Chaetomium thermophilum Eukaryotic translation initiation factor 3 subunit B (PRT1)

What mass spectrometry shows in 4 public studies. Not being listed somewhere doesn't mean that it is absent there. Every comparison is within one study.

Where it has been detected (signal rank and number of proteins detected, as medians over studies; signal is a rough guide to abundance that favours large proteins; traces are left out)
  mycelium; #220 of 3700 (1 study)
  cultured cells; #310 of 5000 (1 study)

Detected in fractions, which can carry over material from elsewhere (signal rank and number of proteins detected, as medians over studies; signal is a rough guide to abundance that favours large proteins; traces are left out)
  cultured cells, high-molecular-weight SEC fractions; #110 of 3000 (1 study)

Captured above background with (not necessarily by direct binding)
  ribosome-pellet fraction of anti-FLAG pull-downs from Chaetomium thermophilum membranes; SND3-TwinStrep/CCDC47-FLAG pull-down vs wild-type control pull-down, both in the ribosome-pellet fraction: 2.2-fold (n=4)